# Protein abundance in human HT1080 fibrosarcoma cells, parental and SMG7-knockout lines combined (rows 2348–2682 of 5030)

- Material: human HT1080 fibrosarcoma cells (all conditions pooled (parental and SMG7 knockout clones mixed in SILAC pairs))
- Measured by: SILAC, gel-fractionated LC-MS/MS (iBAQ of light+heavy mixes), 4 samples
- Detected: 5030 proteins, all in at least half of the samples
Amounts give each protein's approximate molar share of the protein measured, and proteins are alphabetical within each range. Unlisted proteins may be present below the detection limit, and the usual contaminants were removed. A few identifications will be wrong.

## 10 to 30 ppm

| gene | protein |
| --- | --- |
| AAMP | Angio-associated migratory cell protein |
| ABHD12 | Lysophosphatidylserine lipase ABHD12 |
| ABR | Active breakpoint cluster region-related protein |
| ACSL1 | Long-chain-fatty-acid--CoA ligase 1 |
| ADAR | Double-stranded RNA-specific adenosine deaminase |
| ADD1 | Alpha-adducin |
| AGFG1 | Arf-GAP domain and FG repeat-containing protein 1 |
| AGTRAP | Type-1 angiotensin II receptor-associated protein |
| AKAP8 | A-kinase anchor protein 8 |
| ALG5 | Dolichyl-phosphate beta-glucosyltransferase |
| AP3B1 | AP-3 complex subunit beta-1 |
| AQR | RNA helicase aquarius |
| ARF5 | ADP-ribosylation factor 5 |
| ARIH2 | E3 ubiquitin-protein ligase ARIH2 |
| ARL8A | ADP-ribosylation factor-like protein 8A |
| ARMC6 | Armadillo repeat-containing protein 6 |
| ARPP19 | cAMP-regulated phosphoprotein 19 |
| ASAH1 | Acid ceramidase |
| ASCC3 | Activating signal cointegrator 1 complex subunit 3 |
| ASMTL | Probable bifunctional dTTP/UTP pyrophosphatase/methyltransferase protein |
| ASPSCR1 | Tether containing UBX domain for GLUT4 |
| ATL2 | Atlastin-2 |
| ATP1B1 | Sodium/potassium-transporting ATPase subunit beta-1 |
| B3GAT3 | Galactosylgalactosylxylosylprotein 3-beta-glucuronosyltransferase 3 |
| BABAM2 | BRISC and BRCA1-A complex member 2 |
| BCAP29 | B-cell receptor-associated protein 29 |
| BCL2L13 | Bcl-2-like protein 13 |
| BCLAF1 | Bcl-2-associated transcription factor 1 |
| BIN3 | Bridging integrator 3 |
| BLM | RecQ-like DNA helicase BLM |
| BNIP1 | Vesicle transport protein SEC20 |
| BRCC3 | Lys-63-specific deubiquitinase BRCC36 |
| C11orf54 | Ester hydrolase C11orf54 |
| C12orf57 | Protein C10 |
| C19orf53 | Leydig cell tumor 10 kDa protein homolog |
| CAMK2D | Calcium/calmodulin-dependent protein kinase type II subunit delta |
| CARS2 | Probable cysteine--tRNA ligase, mitochondrial |
| CCDC51 | Mitochondrial potassium channel |
| CCDC86 | Coiled-coil domain-containing protein 86 |
| CCND1 | G1/S-specific cyclin-D1 |
| CDC123 | Translation initiation factor eIF2 assembly protein |
| CDC73 | Parafibromin |
| CDK6 | Cyclin-dependent kinase 6 |
| CDK9 | Cyclin-dependent kinase 9 |
| CDKN2AIPNL | CDKN2AIP N-terminal-like protein |
| CEBPZ | CCAAT/enhancer-binding protein zeta |
| CERT1 | Ceramide transfer protein |
| CHD4 | Chromodomain-helicase-DNA-binding protein 4 |
| CHLSN | Protein cholesin |
| CHMP2B | Charged multivesicular body protein 2b |
| CIP2A | Protein CIP2A |
| CLEC11A | C-type lectin domain family 11 member A |
| CLPTM1L | Lipid scramblase CLPTM1L |
| CMSS1 | Protein CMSS1 |
| CMTM6 | CKLF-like MARVEL transmembrane domain-containing protein 6 |
| COMMD1 | COMM domain-containing protein 1 |
| COMMD5 | COMM domain-containing protein 5 |
| COX14 | Cytochrome c oxidase assembly protein COX14 |
| COX7C | Cytochrome c oxidase subunit 7C, mitochondrial |
| CPSF2 | Cleavage and polyadenylation specificity factor subunit 2 |
| CPSF3 | Cleavage and polyadenylation specificity factor subunit 3 |
| CSRP2 | Cysteine and glycine-rich protein 2 |
| CST3 | Cystatin-C |
| CT55 | Cancer/testis antigen 55 |
| CTNND1 | Catenin delta-1 |
| CTSL | Procathepsin L |
| DCBLD2 | Discoidin, CUB and LCCL domain-containing protein 2 |
| DCXR | L-xylulose reductase |
| DDI2 | Protein DDI1 homolog 2 |
| DDX50 | ATP-dependent RNA helicase DDX50 |
| DGKA | Diacylglycerol kinase alpha |
| DHCR24 | Delta(24)-sterol reductase |
| DIMT1 | Dimethyladenosine transferase |
| DNAAF5 | Dynein axonemal assembly factor 5 |
| DNAJC10 | DnaJ homolog subfamily C member 10 |
| DNAJC2 | DnaJ homolog subfamily C member 2 |
| DNPEP | Aspartyl aminopeptidase |
| DPH5 | Diphthine methyl ester synthase |
| DPP9 | Dipeptidyl peptidase 9 |
| DRG2 | Developmentally-regulated GTP-binding protein 2 |
| EEF1A2 | Elongation factor 1-alpha 2 |
| EEFSEC | Selenocysteine-specific elongation factor |
| EIF2B5 | Translation initiation factor eIF2B subunit epsilon |
| EIF2D | Eukaryotic translation initiation factor 2D |
| EIPR1 | EARP and GARP complex-interacting protein 1 |
| ELP3 | Elongator complex protein 3 |
| EMC1 | ER membrane protein complex subunit 1 |
| EOGT | EGF domain-specific O-linked N-acetylglucosamine transferase |
| ERG28 | Ergosterol biosynthetic protein 28 homolog |
| ERLEC1 | Endoplasmic reticulum lectin 1 |
| EXOC3 | Exocyst complex component 3 |
| FAF1 | FAS-associated factor 1 |
| FAM136A | Protein FAM136A |
| FAM98B | Protein FAM98B |
| FASTKD2 | FAST kinase domain-containing protein 2, mitochondrial |
| FBLIM1 | Filamin-binding LIM protein 1 |
| FBXO7 | F-box only protein 7 |
| FLOT2 | Flotillin-2 |
| FMNL1 | Formin-like protein 1 |
| FNTA | Protein farnesyltransferase/geranylgeranyltransferase type-1 subunit alpha |
| FTO | Alpha-ketoglutarate-dependent dioxygenase FTO |
| FTSJ1 | tRNA (cytidine(32)/guanosine(34)-2'-O)-methyltransferase |
| FXR2 | RNA-binding protein FXR2 |
| GALNT7 | N-acetylgalactosaminyltransferase 7 |
| GAMT | Guanidinoacetate N-methyltransferase |
| GATD1 | Glutamine amidotransferase-like class 1 domain-containing protein 1 |
| GDF15 | Growth/differentiation factor 15 |
| GMDS | GDP-mannose 4,6 dehydratase |
| GOLIM4 | Golgi integral membrane protein 4 |
| GORASP2 | Golgi reassembly-stacking protein 2 |
| GOSR1 | Golgi SNAP receptor complex member 1 |
| GRN | Progranulin |
| GTF2I | General transcription factor II-I |
| H2BC1 | Histone H2B type 1-A |
| HAGH | Hydroxyacylglutathione hydrolase, mitochondrial |
| HDGFL3 | Hepatoma-derived growth factor-related protein 3 |
| HMGN1 | Non-histone chromosomal protein HMG-14 |
| HSD17B7 | 3-keto-steroid reductase/17-beta-hydroxysteroid dehydrogenase 7 |
| HSDL2 | Hydroxysteroid dehydrogenase-like protein 2 |
| HSPA14 | Heat shock 70 kDa protein 14 |
| IDH3G | Isocitrate dehydrogenase [NAD] subunit gamma, mitochondrial |
| IFI35 | Interferon-induced 35 kDa protein |
| IFIT5 | Interferon-induced protein with tetratricopeptide repeats 5 |
| IFT25 | Intraflagellar transport protein 25 homolog |
| IGBP1 | Immunoglobulin-binding protein 1 |
| ILVBL | 2-hydroxyacyl-CoA lyase 2 |
| IMP4 | U3 small nucleolar ribonucleoprotein protein IMP4 |
| INA/NEFM/NEFL | Alpha-internexin |
| IRF2BP2 | Interferon regulatory factor 2-binding protein 2 |
| ITPR3 | Inositol 1,4,5-trisphosphate-gated calcium channel ITPR3 |
| KCMF1 | E3 ubiquitin-protein ligase KCMF1 |
| KDELR1 | ER lumen protein-retaining receptor 1 |
| KIF2A | Kinesin-like protein KIF2A |
| KIFC1 | Kinesin-like protein KIFC1 |
| L3HYPDH | Trans-3-hydroxy-L-proline dehydratase |
| LACTB | Serine beta-lactamase-like protein LACTB, mitochondrial |
| LANCL2 | LanC-like protein 2 |
| LARP1 | La-related protein 1 |
| LAS1L | Ribosomal biogenesis protein LAS1L |
| LBR | Delta(14)-sterol reductase LBR |
| LTN1 | E3 ubiquitin-protein ligase listerin |
| LUC7L | Putative RNA-binding protein Luc7-like 1 |
| LUC7L3 | Luc7-like protein 3 |
| LZIC | Protein LZIC |
| MAIP1 | m-AAA protease-interacting protein 1, mitochondrial |
| MAPKAPK3 | MAP kinase-activated protein kinase 3 |
| MAPRE3 | Microtubule-associated protein RP/EB family member 3 |
| MEA1 | Male-enhanced antigen 1 |
| MED18 | Mediator of RNA polymerase II transcription subunit 18 |
| MED20 | Mediator of RNA polymerase II transcription subunit 20 |
| METTL26 | Methyltransferase-like 26 |
| MIEN1 | Migration and invasion enhancer 1 |
| MLF2 | Myeloid leukemia factor 2 |
| MLKL | Mixed lineage kinase domain-like protein |
| MLLT11 | Protein AF1q |
| MMTAG2 | Multiple myeloma tumor-associated protein 2 |
| MMUT | Methylmalonyl-CoA mutase, mitochondrial |
| MPI | Mannose-6-phosphate isomerase |
| MRPL2 | Large ribosomal subunit protein uL2m |
| MRPL21 | Large ribosomal subunit protein bL21m |
| MRPL49 | Large ribosomal subunit protein mL49 |
| MRPS15 | Small ribosomal subunit protein uS15m |
| MRPS24 | Small ribosomal subunit protein uS3m |
| MRPS31 | Small ribosomal subunit protein mS31 |
| MRPS35 | Small ribosomal subunit protein mS35 |
| MRPS5 | Small ribosomal subunit protein uS5m |
| MTCH1 | Mitochondrial carrier homolog 1 |
| MTHFD2 | Bifunctional methylenetetrahydrofolate dehydrogenase/cyclohydrolase, mitochondrial |
| MYADM | Myeloid-associated differentiation marker |
| NAT14 | Probable N-acetyltransferase 14 |
| NCAPD2 | Condensin complex subunit 1 |
| NCBP2AS2 | Protein NCBP2AS2 |
| NCS1 | Neuronal calcium sensor 1 |
| NCSTN | Nicastrin |
| NDUFAF2 | NADH dehydrogenase [ubiquinone] 1 alpha subcomplex assembly factor 2 |
| NECAP2 | Adaptin ear-binding coat-associated protein 2 |
| NELFB | Negative elongation factor B |
| NGDN | Neuroguidin |
| NHERF1 | Na(+)/H(+) exchange regulatory cofactor NHE-RF1 |
| NOB1 | RNA-binding protein NOB1 |
| NOL6 | Nucleolar protein 6 |
| NOL9 | Polynucleotide 5'-hydroxyl-kinase NOL9 |
| NOP53 | Ribosome biogenesis protein NOP53 |
| NUDT9 | ADP-ribose pyrophosphatase, mitochondrial |
| NUP188 | Nucleoporin NUP188 |
| NUP54 | Nucleoporin p54 |
| NUP85 | Nuclear pore complex protein Nup85 |
| NUP88 | Nuclear pore complex protein Nup88 |
| OGFOD1 | Prolyl 3-hydroxylase OGFOD1 |
| OGFR | Opioid growth factor receptor |
| OGT | UDP-N-acetylglucosamine--peptide N-acetylglucosaminyltransferase 110 kDa subunit |
| OSBP | Oxysterol-binding protein 1 |
| OSBPL8 | Oxysterol-binding protein-related protein 8 |
| OSGEP | tRNA N6-adenosine threonylcarbamoyltransferase |
| P3H4 | Endoplasmic reticulum protein SC65 |
| P4HA2 | Prolyl 4-hydroxylase subunit alpha-2 |
| PAAF1 | Proteasomal ATPase-associated factor 1 |
| PAIP1 | Polyadenylate-binding protein-interacting protein 1 |
| PAK4 | Serine/threonine-protein kinase PAK 4 |
| PALLD | Palladin |
| PARN | Poly(A)-specific ribonuclease PARN |
| PCID2 | PCI domain-containing protein 2 |
| PCYT2 | Ethanolamine-phosphate cytidylyltransferase |
| PDIA5 | Protein disulfide-isomerase A5 |
| PDP1 | [Pyruvate dehydrogenase [acetyl-transferring]]-phosphatase 1, mitochondrial |
| PELO | Protein pelota homolog |
| PEX16 | Peroxisomal membrane protein PEX16 |
| PHF6 | PHD finger protein 6 |
| PI4KB | Phosphatidylinositol 4-kinase beta |
| PIGT | GPI-anchor transamidase component PIGT |
| PIP4K2C | Phosphatidylinositol 5-phosphate 4-kinase type-2 gamma |
| PLGRKT | Plasminogen receptor (KT) |
| PMAIP1 | Phorbol-12-myristate-13-acetate-induced protein 1 |
| PNKP | Bifunctional polynucleotide phosphatase/kinase |
| PODXL | Podocalyxin |
| POLR2B | DNA-directed RNA polymerase II subunit RPB2 |
| POLR2G | DNA-directed RNA polymerase II subunit RPB7 |
| PPM1A | Protein phosphatase 1A |
| PPP1R2/PPP1R2B | Protein phosphatase inhibitor 2 |
| PPP2R5E | Serine/threonine-protein phosphatase 2A 56 kDa regulatory subunit epsilon isoform |
| PPP4R2 | Serine/threonine-protein phosphatase 4 regulatory subunit 2 |
| PRCP | Lysosomal Pro-X carboxypeptidase |
| PRMT3 | Protein arginine N-methyltransferase 3 |
| PSME4 | Proteasome activator complex subunit 4 |
| PSPH | Phosphoserine phosphatase |
| PTPN23 | Tyrosine-protein phosphatase non-receptor type 23 |
| QPCTL | Glutaminyl-peptide cyclotransferase-like protein |
| QTRT2 | Queuine tRNA-ribosyltransferase accessory subunit 2 |
| RAB22A | Ras-related protein Rab-22A |
| RAB23 | Ras-related protein Rab-23 |
| RAB24 | Ras-related protein Rab-24 |
| RAB5IF | GEL complex subunit OPTI |
| RAB8B | Ras-related protein Rab-8B |
| RABAC1 | Prenylated Rab acceptor protein 1 |
| RABEP2 | Rab GTPase-binding effector protein 2 |
| RABIF | Guanine nucleotide exchange factor MSS4 |
| RAP2C/RAP2A | Ras-related protein Rap-2c |
| RAVER1 | Ribonucleoprotein PTB-binding 1 |
| RBBP5 | Retinoblastoma-binding protein 5 |
| RBM17 | Splicing factor 45 |
| RDH14 | Retinol dehydrogenase 14 |
| RETSAT | All-trans-retinol 13,14-reductase |
| RIDA | 2-iminobutanoate/2-iminopropanoate deaminase |
| RPL36AL | Ribosomal protein eL42-like |
| RRAGC/RRAGD | Ras-related GTP-binding protein C |
| RRP15 | RRP15-like protein |
| RRP8 | Ribosomal RNA-processing protein 8 |
| RTF2 | Replication termination factor 2 |
| SAFB2 | Scaffold attachment factor B2 |
| SAP30 | Histone deacetylase complex subunit SAP30 |
| SAP30BP | SAP30-binding protein |
| SAR1B | Small COPII coat GTPase SAR1B |
| SCD | Stearoyl-CoA desaturase |
| SCD5 | Stearoyl-CoA desaturase 5 |
| SEH1L | Nucleoporin SEH1 |
| SLC20A1 | Sodium-dependent phosphate transporter 1 |
| SLC25A4 | ADP/ATP translocase 1 |
| SLC30A7 | Zinc transporter 7 |
| SLC39A14 | Metal cation symporter ZIP14 |
| SLC6A6 | Sodium- and chloride-dependent taurine transporter |
| SLC7A5 | Large neutral amino acids transporter small subunit 1 |
| SLFN5 | Schlafen family member 5 |
| SLK | STE20-like serine/threonine-protein kinase |
| SMARCA4 | SWI/SNF-related matrix-associated actin-dependent regulator of chromatin subfamily A member 4 |
| SMARCA5 | SWI/SNF-related matrix-associated actin-dependent regulator of chromatin subfamily A member 5 |
| SMARCC1 | SWI/SNF complex subunit SMARCC1 |
| SMG9 | Nonsense-mediated mRNA decay factor SMG9 |
| SMIM12 | Small integral membrane protein 12 |
| SMYD5 | Protein-lysine N-trimethyltransferase SMYD5 |
| SNAPIN | SNARE-associated protein Snapin |
| SNF8 | Vacuolar-sorting protein SNF8 |
| SNX27 | Sorting nexin-27 |
| SPAG7 | Sperm-associated antigen 7 |
| SPRYD7 | SPRY domain-containing protein 7 |
| SRRM2 | Serine/arginine repetitive matrix protein 2 |
| SRXN1 | Sulfiredoxin-1 |
| STAMBP | STAM-binding protein |
| STC1 | Stanniocalcin-1 |
| STEAP3 | Metalloreductase STEAP3 |
| STRBP | Spermatid perinuclear RNA-binding protein |
| STX10 | Syntaxin-10 |
| STX18 | Syntaxin-18 |
| STXBP3 | Syntaxin-binding protein 3 |
| SUMO3 | Small ubiquitin-related modifier 3 |
| SURF6 | Surfeit locus protein 6 |
| TAF15 | TATA-binding protein-associated factor 2N |
| TBC1D13 | TBC1 domain family member 13 |
| TEX10 | Testis-expressed protein 10 |
| TFB2M | Dimethyladenosine transferase 2, mitochondrial |
| THOC6 | THO complex subunit 6 |
| THOC7 | THO complex subunit 7 |
| THUMPD3 | tRNA (guanine(6)-N(2))-methyltransferase THUMP3 |
| TKFC | Triokinase/FMN cyclase |
| TM9SF4 | Transmembrane 9 superfamily member 4 |
| TMEM41B | Transmembrane protein 41B |
| TOMM7 | Mitochondrial import receptor subunit TOM7 homolog |
| TPBG | Trophoblast glycoprotein |
| TPRKB | EKC/KEOPS complex subunit TPRKB |
| TRAPPC1 | Trafficking protein particle complex subunit 1 |
| TRAPPC5 | Trafficking protein particle complex subunit 5 |
| TRIM16 | Tripartite motif-containing protein 16 |
| TSR1 | Pre-rRNA-processing protein TSR1 homolog |
| TST | Thiosulfate sulfurtransferase |
| TUSC3 | Dolichyl-diphosphooligosaccharide--protein glycosyltransferase subunit TUSC3 |
| TXLNA | Alpha-taxilin |
| TXNRD2 | Thioredoxin reductase 2, mitochondrial |
| TYMS | Thymidylate synthase |
| UBE2C | Ubiquitin-conjugating enzyme E2 C |
| UBE2D2 | Ubiquitin-conjugating enzyme E2 D2 |
| UBE2E3/UBE2E1/UBE2E2 | Ubiquitin-conjugating enzyme E2 E3 |
| UBE2L6 | Ubiquitin/ISG15-conjugating enzyme E2 L6 |
| UBE2O | (E3-independent) E2 ubiquitin-conjugating enzyme |
| UBE2T | Ubiquitin-conjugating enzyme E2 T |
| UBP1 | Upstream-binding protein 1 |
| UBXN7 | UBX domain-containing protein 7 |
| UFSP2 | Ufm1-specific protease 2 |
| UNC45A | Protein unc-45 homolog A |
| USP10 | Ubiquitin carboxyl-terminal hydrolase 10 |
| UTP11 | Probable U3 small nucleolar RNA-associated protein 11 |
| UTP14A | U3 small nucleolar RNA-associated protein 14 homolog A |
| UXT | Protein UXT |
| VAMP7 | Vesicle-associated membrane protein 7 |
| VKORC1L1 | Vitamin K epoxide reductase complex subunit 1-like protein 1 |
| VPS37B | Vacuolar protein sorting-associated protein 37B |
| VPS45 | Vacuolar protein sorting-associated protein 45 |
| VRK1 | Serine/threonine-protein kinase VRK1 |
| WDFY1 | WD repeat and FYVE domain-containing protein 1 |
| WDR36 | WD repeat-containing protein 36 |
| YBEY | Endoribonuclease YbeY |
| YME1L1 | ATP-dependent zinc metalloprotease YME1L1 |
| ZFAND1 | AN1-type zinc finger protein 1 |
| ZFR | Zinc finger RNA-binding protein |
| ZMPSTE24 | CAAX prenyl protease 1 homolog |
| ZNF185 | Zinc finger protein 185 |
| ZNRD2 | Protein ZNRD2 |